**CTHT_0038930 Uncharacterized protein, Chaetomium thermophilum**

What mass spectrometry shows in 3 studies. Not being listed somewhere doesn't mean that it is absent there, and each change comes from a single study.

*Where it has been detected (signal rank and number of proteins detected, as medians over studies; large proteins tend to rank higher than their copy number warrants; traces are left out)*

- mycelium  #1200 of 3700 (1 study)
- cultured cells  #1900 of 5000 (1 study)

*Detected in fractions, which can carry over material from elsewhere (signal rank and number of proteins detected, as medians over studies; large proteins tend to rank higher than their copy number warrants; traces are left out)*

- cultured cells, high-molecular-weight SEC fractions  #370 of 3000 (1 study)